**Proteome of Rhizobium etli CFN42 cells after 6 h of growth in minimal medium [1-342 of 1370]**

Rhizobium etli is a soil alpha-proteobacterium that forms nitrogen-fixing root nodules on common bean (Phaseolus vulgaris). Here free-living cells were grown aerobically for 6 h in a minimal medium with succinate as carbon source and ammonium as nitrogen source, which gives exponential growth. Whole-cell protein was extracted and analysed by LC-MS/MS. Lysines were chemically acetylated before digestion, so trypsin cut only after arginine.

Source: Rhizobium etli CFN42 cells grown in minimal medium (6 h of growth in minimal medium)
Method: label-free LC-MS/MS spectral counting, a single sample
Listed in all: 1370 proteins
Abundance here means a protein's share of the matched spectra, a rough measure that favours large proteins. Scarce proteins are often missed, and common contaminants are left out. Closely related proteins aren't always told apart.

| Gene | Protein name | Amount (%) |
| --- | --- | --- |
| atpD | ATP synthase subunit beta | 1.4 |
| rpoB | DNA-directed RNA polymerase subunit beta | 0.99 |
| tuf-1 | Elongation factor Tu | 0.86 |
| rpoC | DNA-directed RNA polymerase subunit beta' | 0.68 |
| bamA | Outer membrane protein assembly factor BamA | 0.58 |
| rplS | Large ribosomal subunit protein bL19 | 0.55 |
| rpsB | Small ribosomal subunit protein uS2 | 0.55 |
| pckA | Phosphoenolpyruvate carboxykinase (ATP) | 0.53 |
| fusA | Elongation factor G | 0.51 |
| rkpK | UDP-glucose 6-dehydrogenase | 0.49 |
| atpA | ATP synthase subunit alpha | 0.49 |
| NXC12_CH03634 | Fructose-bisphosphate aldolase | 0.47 |
| ndvB | Glycosyltransferase protein NdvB | 0.45 |
| GGE46_002893 | Glutamate synthase | 0.43 |
| rplC | Large ribosomal subunit protein uL3 | 0.4 |
| sdhA | Succinate dehydrogenase flavoprotein subunit | 0.37 |
| GGE46_004678 | DNA-binding protein HU-beta | 0.33 |
| rplI | Large ribosomal subunit protein bL9 | 0.33 |
| GGE46_003418 | 30S ribosomal protein S1 | 0.32 |
| aapJ | General L-amino acid ABC transporter substrate-binding protein AapJ | 0.32 |
| rpsG | Small ribosomal subunit protein uS7 | 0.32 |
| pdhA | Pyruvate dehydrogenase E1 component subunit alpha | 0.31 |
| ndk | Nucleoside diphosphate kinase | 0.29 |
| guaB | Inosine-5'-monophosphate dehydrogenase | 0.29 |
| secA | Protein translocase subunit SecA | 0.27 |
| metK | Methionine adenosyltransferase | 0.26 |
| tsf | Elongation factor Ts | 0.26 |
| sucA | 2-oxoglutarate dehydrogenase E1 component | 0.26 |
| groEL-1 | Chaperonin GroEL | 0.26 |
| pnp | Polyribonucleotide nucleotidyltransferase | 0.25 |
| rplB | Large ribosomal subunit protein uL2 | 0.25 |
| ftsZ-2 | Cell division protein FtsZ | 0.25 |
| gltA-2 | Citrate synthase | 0.25 |
| rpsM | Small ribosomal subunit protein uS13 | 0.24 |
| cbbT | Transketolase | 0.24 |
| GGE46_000687 | Isocitrate dehydrogenase | 0.24 |
| clpP-3 | ATP-dependent Clp protease proteolytic subunit | 0.24 |
| rplM | Large ribosomal subunit protein uL13 | 0.24 |
| gdhB | NAD-specific glutamate dehydrogenase | 0.23 |
| NXC12_PE00655 | Alpha-mannosidase domain-containing protein | 0.23 |
| secB | Protein-export protein SecB | 0.23 |
| NXC12_PC00010 | Alpha-2-macroglobulin domain-containing protein | 0.22 |
| GGE46_005884 | Osmotically-inducible protein OsmY | 0.22 |
| nusA | Transcription termination/antitermination protein NusA | 0.22 |
| rplE | Large ribosomal subunit protein uL5 | 0.21 |
| GGE46_001051 | Pyruvate dehydrogenase E1 component subunit beta | 0.21 |
| NXC12_CH03570 | Probable phosphoketolase | 0.21 |
| efp | Elongation factor P | 0.21 |
| asd | Aspartate-semialdehyde dehydrogenase | 0.21 |
| gap | Glyceraldehyde-3-phosphate dehydrogenase | 0.21 |
| dme | Malic enzyme | 0.21 |
| ntrX | C4-dicarboxylate transport transcriptional regulatory protein DctD | 0.21 |
| glyA | Serine hydroxymethyltransferase | 0.21 |
| NXC12_CH03900 | DUF4167 domain-containing protein | 0.21 |
| infB | Translation initiation factor IF-2 | 0.21 |
| putA | Bifunctional protein PutA | 0.21 |
| gyrA | DNA gyrase subunit A | 0.21 |
| NXC12_CH04185 | DNA/RNA helicase domain-containing protein | 0.2 |
| rpoA | DNA-directed RNA polymerase subunit alpha | 0.19 |
| metH | Methionine synthase | 0.19 |
| pyc | Pyruvate carboxylase | 0.19 |
| htpG | Chaperone protein HtpG | 0.18 |
| NXC12_CH03337 | Polysaccharide pyruvyl transferase protein | 0.18 |
| hflC | Protein HflC | 0.18 |
| leuC | 3-isopropylmalate dehydratase large subunit | 0.18 |
| rpsD | Small ribosomal subunit protein uS4 | 0.18 |
| trpE(G) | Anthranilate synthase | 0.18 |
| ptsP | phosphoenolpyruvate--protein phosphotransferase | 0.17 |
| NXC12_CH03679 | Pyruvate kinase | 0.17 |
| tme | NADP-dependent malic enzyme | 0.17 |
| GGE46_000718 | Adenylosuccinate lyase | 0.17 |
| NXC12_CH02428 | Phospho-2-dehydro-3-deoxyheptonate aldolase | 0.17 |
| ileS | Isoleucine--tRNA ligase | 0.17 |
| ropA-1 | Porin | 0.17 |
| NXC12_PE00080 | Blue-light-activated histidine kinase | 0.17 |
| pfp | Pyrophosphate--fructose 6-phosphate 1-phosphotransferase | 0.17 |
| NXC12_CH03046 | Antifreeze protein | 0.17 |
| dnaK | Chaperone protein DnaK | 0.17 |
| glmM | Phosphoglucosamine mutase | 0.17 |
| glgP | Alpha-1,4 glucan phosphorylase | 0.17 |
| lacZ | Beta-D-galactosidase | 0.17 |
| pepN | Aminopeptidase N | 0.17 |
| dapA-1 | 4-hydroxy-tetrahydrodipicolinate synthase | 0.16 |
| typA | Large ribosomal subunit assembly factor BipA | 0.16 |
| grpE | Protein GrpE | 0.16 |
| NXC12_CH02471 | OmpA/MotB family outer membrane protein | 0.16 |
| tig | Trigger factor | 0.16 |
| dcp | Peptidyl-dipeptidase Dcp | 0.16 |
| hemN-2 | Coproporphyrinogen-III oxidase | 0.16 |
| pal | Peptidoglycan-associated lipoprotein | 0.15 |
| hflK | Protein HflK | 0.15 |
| gyrB-1 | DNA gyrase subunit B | 0.15 |
| NXC12_CH03729 | Transglutaminase-like protein | 0.15 |
| rpsC | Small ribosomal subunit protein uS3 | 0.15 |
| trbB | Probable conjugal transfer protein TrbB | 0.15 |
| alaS | Alanine--tRNA ligase | 0.15 |
| rpsE | Small ribosomal subunit protein uS5 | 0.15 |
| frr | Ribosome-recycling factor | 0.15 |
| GGE46_000899 | Peptidyl-prolyl cis-trans isomerase | 0.15 |
| NXC12_CH02311 | DEAD-box ATP-dependent RNA helicase RhpA | 0.15 |
| serS | Serine--tRNA ligase | 0.15 |
| NXC12_PE00395 | histidine kinase | 0.15 |
| NXC12_CH00591 | Peptidoglycan-binding domain-containing protein | 0.14 |
| NXC12_CH02224 | DEAD/DEAH box type DNA/RNA helicase protein | 0.14 |
| NXC12_CH02054 | Nitrite/sulphite reductase protein | 0.14 |
| ettA | Energy-dependent translational throttle protein EttA | 0.14 |
| GGE46_002323 | 3-oxoacyl-[acyl-carrier-protein] synthase 2 | 0.14 |
| argS | Arginine--tRNA ligase | 0.14 |
| psuG | Pseudouridine-5'-phosphate glycosidase | 0.14 |
| exoP | non-specific protein-tyrosine kinase | 0.14 |
| nuoG-1 | NADH-quinone oxidoreductase | 0.14 |
| leuS | Leucine--tRNA ligase | 0.14 |
| murA | UDP-N-acetylglucosamine 1-carboxyvinyltransferase | 0.14 |
| aspS | Aspartate--tRNA(Asp/Asn) ligase | 0.14 |
| parB | Chromosome partitioning protein ParB | 0.14 |
| pyrH | Uridylate kinase | 0.14 |
| NXC12_CH02375 | Flagellar biosynthesis protein | 0.14 |
| NXC12_CH01896 | DUF2497 domain-containing protein | 0.14 |
| GGE46_000913 | Glutamine synthetase | 0.14 |
| rpsH | Small ribosomal subunit protein uS8 | 0.14 |
| aroG | Phospho-2-dehydro-3-deoxyheptonate aldolase | 0.14 |
| NXC12_CH02894 | OmpA/MotB family outer membrane protein | 0.14 |
| NXC12_CH03355 | Polysaccharide export protein | 0.14 |
| NXC12_CH03282 | Aldehyde dehydrogenase protein | 0.14 |
| NXC12_CH03916 | Parvulin-like PPIase | 0.14 |
| purA | Adenylosuccinate synthetase | 0.14 |
| NXC12_CH01500 | YicC-like family protein | 0.14 |
| rpsO | Small ribosomal subunit protein uS15 | 0.14 |
| mfd | Transcription-repair-coupling factor | 0.14 |
| NXC12_CH00968 | Phosphate transport regulator protein | 0.14 |
| clpP-2 | ATP-dependent Clp protease proteolytic subunit | 0.14 |
| hslU | ATP-dependent protease ATPase subunit HslU | 0.14 |
| gltD | Glutamate synthase (NADPH) small subunit | 0.14 |
| ssb | Single-stranded DNA-binding protein | 0.14 |
| lptD | LPS-assembly protein LptD | 0.14 |
| NXC12_PC00085 | FAD dependent oxidoreductase protein | 0.14 |
| clpB | Chaperone protein ClpB | 0.14 |
| GGE46_001778 | Ornithine carbamoyltransferase | 0.13 |
| soxA-1 | Sarcosine oxidase alpha subunit SoxA 1 | 0.13 |
| GGE46_005877 | Nucleotide-binding universal stress UspA family protein | 0.13 |
| NXC12_CH01242 | Probable branched-chain-amino-acid aminotransferase | 0.13 |
| serA | D-3-phosphoglycerate dehydrogenase | 0.13 |
| ftsZ-1 | Cell division protein FtsZ | 0.13 |
| gatB | Aspartyl/glutamyl-tRNA(Asn/Gln) amidotransferase subunit B | 0.13 |
| rpoZ | DNA-directed RNA polymerase subunit omega | 0.13 |
| cysN | Sulfate adenylyltransferase subunit 1 | 0.13 |
| fixL | Sensor protein FixL | 0.13 |
| purL | Phosphoribosylformylglycinamidine synthase subunit PurL | 0.13 |
| nodA | Nodulation protein A | 0.13 |
| NXC12_CH01001 | GGDEF/EAL domain-containing protein | 0.12 |
| nrdJ | Vitamin B12-dependent ribonucleotide reductase | 0.12 |
| NXC12_PC00310 | 5-oxoprolinase (ATP-hydrolyzing) protein | 0.12 |
| adhA-2 | alcohol dehydrogenase | 0.12 |
| NXC12_CH03134 | SAM-dependent methyltransferase protein | 0.12 |
| purC-1 | Phosphoribosylaminoimidazole-succinocarboxamide synthase | 0.12 |
| carB | Carbamoyl phosphate synthase large chain | 0.12 |
| lysS | Lysine--tRNA ligase | 0.12 |
| GGE46_001921 | Arginase | 0.12 |
| rplA | Large ribosomal subunit protein uL1 | 0.12 |
| NXC12_CH03643 | ABC transporter ATP-binding/permease protein | 0.12 |
| rplO | Large ribosomal subunit protein uL15 | 0.12 |
| tolB | Tol-Pal system protein TolB | 0.12 |
| iolE-1 | Myo-inosose-2 dehydratase 1 | 0.11 |
| rplY | Large ribosomal subunit protein bL25 | 0.11 |
| lon | Lon protease | 0.11 |
| nodT-1 | Nodulation protein NodT 1 | 0.11 |
| argD | Acetylornithine aminotransferase | 0.11 |
| accC | Biotin carboxylase | 0.11 |
| atpG | ATP synthase gamma chain | 0.11 |
| GGE46_002030 | Aconitate hydratase | 0.11 |
| guaA | GMP synthase [glutamine-hydrolyzing] | 0.11 |
| NXC12_CH01368 | Glycosyltransferase family 2 protein | 0.11 |
| ctpA | Carboxy-terminal processing protease | 0.11 |
| argH | Argininosuccinate lyase | 0.11 |
| NXC12_CH00375 | PhoH-like protein | 0.11 |
| NXC12_CH03468 | Ribonuclease E domain-containing protein | 0.11 |
| NXC12_CH04082 | Short-chain dehydrogenase/reductase SDR family protein | 0.11 |
| rpmB | Large ribosomal subunit protein bL28 | 0.11 |
| gcvP | Glycine dehydrogenase (decarboxylating) | 0.11 |
| ppk | Polyphosphate kinase | 0.11 |
| zwf-1 | Glucose-6-phosphate 1-dehydrogenase | 0.11 |
| uxaC | Uronate isomerase | 0.11 |
| nadB | L-aspartate oxidase | 0.11 |
| trbE | Probable conjugal transfer protein TrbE | 0.11 |
| NXC12_CH00911 | Small ribosomal subunit protein bS1 | 0.11 |
| NXC12_CH04194 | ABC transporter ATP-binding protein | 0.11 |
| ntrC | DNA-binding transcriptional regulator NtrC | 0.11 |
| thrS | Threonine--tRNA ligase | 0.11 |
| NXC12_CH01446 | MOSC domain-containing protein | 0.11 |
| glcB | Malate synthase G | 0.11 |
| NXC12_CH01701 | Acyl-CoA dehydrogenase protein | 0.11 |
| cobN | Cobaltochelatase subunit CobN | 0.1 |
| NXC12_CH04128 | Exodeoxyribonuclease III xth protein | 0.1 |
| cobW | Cobalamin biosynthesis protein CobW | 0.1 |
| acsA | Acetyl-coenzyme A synthetase | 0.1 |
| NXC12_CH01396 | Ferredoxin reductase protein | 0.1 |
| degP-2 | Probable periplasmic serine endoprotease DegP-like | 0.1 |
| suhB-1 | Inositol-1-monophosphatase | 0.1 |
| NXC12_CH01569 | Glycosyltransferase family 1 protein | 0.1 |
| exoB-3 | UDP-glucose 4-epimerase | 0.1 |
| ribB | 3,4-dihydroxy-2-butanone 4-phosphate synthase | 0.1 |
| aatC | Aminotransferase | 0.1 |
| phnM-1 | Phosphonate metabolism protein PhnM 1 | 0.1 |
| purF | Amidophosphoribosyltransferase | 0.1 |
| NXC12_CH00749 | Methyl-accepting chemotaxis protein | 0.1 |
| GGE46_001096 | Serine acetyltransferase | 0.1 |
| map-1 | Methionine aminopeptidase | 0.1 |
| uxuA | Mannonate dehydratase | 0.1 |
| NXC12_CH00161 | Cell division DNA translocase FtsK/SpoIIIE family protein | 0.1 |
| topA | DNA topoisomerase 1 | 0.1 |
| rplN | Large ribosomal subunit protein uL14 | 0.1 |
| preT | dihydrouracil dehydrogenase (NAD(+)) | 0.095 |
| ptrB | Protease 2 | 0.095 |
| fabF-3 | Beta-ketoacyl-acyl-carrier-protein synthase II 3 | 0.095 |
| NXC12_CH00839 | Aldo/keto reductase protein | 0.095 |
| glyS | Glycine--tRNA ligase beta subunit | 0.095 |
| uvrD | DNA 3'-5' helicase | 0.095 |
| pip-1 | Proline iminopeptidase | 0.095 |
| argG | Argininosuccinate synthase | 0.095 |
| thrC | Threonine synthase | 0.095 |
| nagZ | beta-N-acetylhexosaminidase | 0.095 |
| secDF-2 | Multifunctional fusion protein | 0.095 |
| NXC12_CH01903 | Deoxyguanosinetriphosphate triphosphohydrolase-like protein | 0.095 |
| NXC12_PB00123 | DksA/TraR C4-type zinc finger protein | 0.095 |
| rpsF | Small ribosomal subunit protein bS6 | 0.095 |
| NXC12_CH01358 | L,D-transpeptidase domain-containing protein | 0.095 |
| NXC12_CH01469 | Cytokinin riboside 5'-monophosphate phosphoribohydrolase | 0.095 |
| dnaN | Beta sliding clamp | 0.095 |
| bfr | Bacterioferritin | 0.095 |
| NXC12_CH01545 | exopolyphosphatase | 0.095 |
| der | GTPase Der | 0.095 |
| NXC12_CH03856 | Adenylate cyclase family 3 protein | 0.095 |
| polA | DNA polymerase I | 0.095 |
| NXC12_CH02436 | L,D-transpeptidase domain-containing protein | 0.095 |
| aglA | Alpha-glucosidase | 0.095 |
| NXC12_CH03281 | Dihydroxy-acid/6-phosphogluconate dehydratase protein | 0.095 |
| NXC12_CH00850 | HAD superfamily hydrolase protein | 0.095 |
| pgi | Glucose-6-phosphate isomerase | 0.095 |
| NXC12_CH03338 | Galactosyl transferase | 0.095 |
| pheT | Phenylalanine--tRNA ligase beta subunit | 0.095 |
| secDF-1 | Multifunctional fusion protein | 0.095 |
| pgm | phosphoglucomutase (alpha-D-glucose-1,6-bisphosphate-dependent) | 0.095 |
| smc | Chromosome partition protein Smc | 0.095 |
| NXC12_CH04218 | aldehyde dehydrogenase (NAD(+)) | 0.087 |
| metG | Methionine--tRNA ligase | 0.087 |
| GGE46_002957 | DNA-binding LacI/PurR family transcriptional regulator | 0.087 |
| nuoE-1 | NADH dehydrogenase (Quinone) subunit E 1 | 0.087 |
| clpA | ATP-dependent Clp protease ATP-binding subunit CplA | 0.087 |
| nodG | 3-oxoacyl-[acyl-carrier-protein] reductase | 0.087 |
| rne | Ribonuclease E | 0.087 |
| NXC12_CH02830 | FGGY family carbohydrate kinase protein | 0.087 |
| NXC12_CH01003 | Zn-dependent peptidase M16 family protein | 0.087 |
| NXC12_CH04124 | Aldo/keto reductase protein | 0.087 |
| NXC12_CH00139 | prephenate dehydratase | 0.087 |
| GGE46_006153 | Alkanesulfonate monooxygenase SsuD/methylene tetrahydromethanopterin reductase-like flavin-dependent oxidoreductase (Luciferase family) | 0.087 |
| NXC12_CH01724 | NAD-dependent epimerase/dehydratase family protein | 0.087 |
| minD | Septum site-determining protein MinD | 0.087 |
| gor | Glutathione reductase | 0.087 |
| proS | Proline--tRNA ligase | 0.087 |
| lysC | Aspartokinase | 0.087 |
| NXC12_CH02537 | 3-oxoacyl-(Acyl-carrier-protein) synthase protein | 0.087 |
| NXC12_CH00155 | SH3 domain-containing protein | 0.087 |
| prc | Tail-specific protease | 0.087 |
| fabB | 3-oxoacyl-[acyl-carrier-protein] synthase 1 | 0.087 |
| katG | Catalase-peroxidase | 0.087 |
| GGE46_001774 | dCTP deaminase | 0.087 |
| valS | Valine--tRNA ligase | 0.087 |
| NXC12_CH00541 | Regulator protein | 0.087 |
| ftsH-1 | ATP-dependent zinc metalloprotease FtsH | 0.087 |
| pmbA | Protein PmbA | 0.087 |
| NXC12_CH03091 | NADH:flavin oxidoreductase/NADH oxidase protein | 0.087 |
| xdhB | Xanthine dehydrogenase molybdopterin binding subunit XdhB | 0.087 |
| leuB | 3-isopropylmalate dehydrogenase | 0.087 |
| fixG | Cbb3-type cytochrome-c oxidase accessory nitrogen fixation protein FixG | 0.087 |
| cobS-1 | Cobaltochelatase subunit CobS | 0.087 |
| sucC | Succinate--CoA ligase | 0.087 |
| NXC12_CH03286 | Sugar ABC transporter substrate-binding protein | 0.087 |
| GGE46_005566 | DNA-directed RNA polymerase specialized sigma24 family protein | 0.08 |
| kdsA | 2-dehydro-3-deoxyphosphooctonate aldolase | 0.08 |
| purU-1 | Formyltetrahydrofolate deformylase | 0.08 |
| NXC12_PC00410 | Secreted protein | 0.08 |
| NXC12_CH03866 | Aldehyde dehydrogenase | 0.08 |
| NXC12_PC00308 | IclR family transcriptional regulator protein | 0.08 |
| GGE46_001192 | Protein-L-isoaspartate O-methyltransferase | 0.08 |
| petA | Ubiquinol-cytochrome c reductase iron-sulfur subunit | 0.08 |
| GGE46_004121 | Myo-inositol 2-dehydrogenase/D-chiro-inositol 1-dehydrogenase | 0.08 |
| NXC12_CH00143 | Carbohydrate/purine kinase protein | 0.08 |
| fixI | Cation transport ATPase nitrogen fixation protein FixI | 0.08 |
| NXC12_CH03424 | Acriflavin resistance protein | 0.08 |
| cysA | Sulfate ABC transporter ATP-binding protein CysA | 0.08 |
| NXC12_CH03710 | Histidinol-phosphatase | 0.08 |
| gpmA | 2,3-bisphosphoglycerate-dependent phosphoglycerate mutase | 0.08 |
| ilvI | Acetolactate synthase | 0.08 |
| NXC12_CH00092 | Mannitol dehydrogenase protein | 0.08 |
| noeJ | mannose-1-phosphate guanylyltransferase | 0.08 |
| NXC12_CH04137 | Thioredoxin | 0.08 |
| NXC12_CH00833 | L,D-transpeptidase domain-containing protein | 0.08 |
| NXC12_CH00054 | L,D-transpeptidase domain-containing protein | 0.08 |
| NXC12_CH03748 | Tetratricopeptide repeat-containing protein | 0.08 |
| rplV | Large ribosomal subunit protein uL22 | 0.08 |
| NXC12_CH04003 | Translocation and assembly module TamB C-terminal domain-containing protein | 0.08 |
| NXC12_CH03167 | MoxR-like ATPase protein | 0.08 |
| miaB | tRNA-2-methylthio-N(6)-dimethylallyladenosine synthase | 0.08 |
| NXC12_CH00224 | NLPC/P60 domain-containing protein | 0.08 |
| leuA | 2-isopropylmalate synthase | 0.08 |
| NXC12_CH00017 | Polyhydroxyalkanoate depolymerase protein | 0.08 |
| NXC12_PA00104 | Glutathione S-transferase protein | 0.08 |
| aroB | 3-dehydroquinate synthase | 0.08 |
| GGE46_000145 | Xaa-Pro aminopeptidase | 0.08 |
| fumA | Fumarate hydratase class I | 0.08 |
| NXC12_CH04190 | Peptidase M48 family protein | 0.08 |
| pccA | propionyl-CoA carboxylase | 0.08 |
| GGE46_001966 | NAD(P)-dependent dehydrogenase (Short-subunit alcohol dehydrogenase family) | 0.08 |
| NXC12_CH04223 | Microcystinase C | 0.08 |
| sseA | 3-mercaptopyruvate sulfurtransferase | 0.08 |
| NXC12_PE00772 | CBS/BON domain-containing protein | 0.08 |
| GGE46_002889 | UTP--glucose-1-phosphate uridylyltransferase | 0.08 |
| murB | UDP-N-acetylenolpyruvoylglucosamine reductase | 0.08 |
| rpmD | Large ribosomal subunit protein uL30 | 0.08 |
| NXC12_CH02498 | AsnC family transcriptional regulator protein | 0.08 |
| GGE46_005766 | L-lactate dehydrogenase (Cytochrome) | 0.08 |
| gshB | Glutathione synthetase | 0.08 |
| dnaX | DNA polymerase III subunit gamma/tau | 0.08 |
| NXC12_CH03914 | GCN5-related N-acetyltransferase protein | 0.08 |
| NXC12_CH02963 | Transcriptional regulator/methyltransferase domain-containing protein | 0.08 |
| NXC12_CH02967 | Lysophospholipase protein | 0.08 |
| NXC12_CH01232 | Nucleotide triphosphate hydrolase protein | 0.08 |
| gcvT | aminomethyltransferase | 0.072 |
| NXC12_CH02733 | Beta-galactosidase | 0.072 |
| glpK-2 | Glycerol kinase | 0.072 |
| NXC12_CH02477 | Methyltransferase/tetratricopeptide repeat-containing protein | 0.072 |
| gsh | Glutamate--cysteine ligase | 0.072 |
| recN | DNA repair protein RecN | 0.072 |
| repB-2 | Plasmid partitioning protein RepB 2 | 0.072 |
| NXC12_CH04216 | 2-oxoadipate dioxygenase/decarboxylase | 0.072 |
| NXC12_CH00114 | Ribosomal RNA methyltransferase protein | 0.072 |
| NXC12_PA00013 | Probable ATP-binding protein YbiT | 0.072 |
| ppdK | Pyruvate, phosphate dikinase | 0.072 |
| NXC12_CH01560 | L,D-transpeptidase domain-containing protein | 0.072 |
| clpX | ATP-dependent Clp protease ATP-binding subunit ClpX | 0.072 |
| thiC | Phosphomethylpyrimidine synthase | 0.072 |
| Q71RS9 | Putative O-acetyltransferase | 0.072 |

The most abundant proteins are typical of a growing bacterium: ATP synthase subunits, RNA polymerase, elongation factors Tu and G, and many ribosomal proteins. Phosphoenolpyruvate carboxykinase ranks high, which fits gluconeogenic growth on succinate. Glutamate synthase and glutamate dehydrogenase are also high, consistent with ammonium assimilation. Spectral counts tend to favour large proteins such as the RNA polymerase beta subunits.